Title: ostb-1 (Dolichyl-diphosphooligosaccharide--protein glycosyltransferase 48 kDa subunit) in Caenorhabditis elegans

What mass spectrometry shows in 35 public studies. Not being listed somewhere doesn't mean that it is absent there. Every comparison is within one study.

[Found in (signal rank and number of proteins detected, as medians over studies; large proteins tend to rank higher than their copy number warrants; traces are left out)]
* intestine	#260 of 2100 (1 study)
* L4 larva	#370 of 3800 (2 studies, 260 to 480)
* young adult	#340 of 3000 (4 studies, 320 to 350)
* gonad	#420 of 2500 (1 study)
* larva	#490 of 3300 (1 study)
* whole body	#630 of 5100 (8 studies, middle half 570 to 710)
* whole organism	#600 of 4100 (6 studies, 470 to 1300)
* gravid adult	#660 of 3400 (1 study)
* germline	#320 of 720 (1 study)
* whole animal	#860 of 4700 (4 studies, 570 to 1100)
* adult worm	#570 of 2100 (1 study)
* dauer larva	#1000 of 3100 (1 study)
* whole worm	#770 of 1400 (1 study)
* embryo	#1300 of 1900 (1 study)

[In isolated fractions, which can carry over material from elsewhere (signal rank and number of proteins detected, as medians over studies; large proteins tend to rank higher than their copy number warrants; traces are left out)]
* L4 larva, mitochondria	#110 of 5900 (1 study)
* whole animal, polysomes	#400 of 2900 (1 study)
* whole-animal lysate, insoluble fraction	#440 of 2700 (1 study)
* whole animal, insoluble fraction	#680 of 3900 (1 study)

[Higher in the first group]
* whole daf-2(e1370) mutant Caenorhabditis elegans larvae | L3 larvae (exiting dauer) vs dauer larvae | 3.5-fold (n=3)

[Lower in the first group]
* insoluble fraction of lysate from non-synchronized hsp-17 deletion Caenorhabditis elegans heated at 37 °C | added Sip1 vs no added chaperone | 2.8-fold (n=4)

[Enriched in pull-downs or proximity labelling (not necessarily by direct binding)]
* TurboID proximity-labelling pull-downs from adult Caenorhabditis elegans | TurboID::NPP-14 pull-down vs TurboID::PIE-1 3'UTR control | 41-fold (n=3)
* streptavidin pull-downs from whole-worm lysates of Caenorhabditis elegans | SUTU-7::TurboID pull-down vs rab-3 promoter TurboID control pull-down | 61-fold (n=3)
* streptavidin pull-downs of biotinylated proteins from whole L4/young adult Caenorhabditis elegans MP3 strain | SUTU-7::TurboID pull-down vs SEC-61.B TurboID control | 3.3-fold (n=3)
* streptavidin pull-downs of biotinylated proteins from whole L4/young adult Caenorhabditis elegans MP3 strain | SUTU-7::TurboID pull-down in maco-1 mutant vs SEC-61.B TurboID control | 4.1-fold (n=3)

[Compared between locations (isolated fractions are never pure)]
* Caenorhabditis elegans | gonad vs intestine, single-worm tissue | 2.1-fold lower (n=6)
* Caenorhabditis elegans | gonad vs intestine, tissue pooled from five worms | 3-fold lower (n=4)
* Caenorhabditis elegans | gonad vs intestine | 3.3-fold lower (n=3)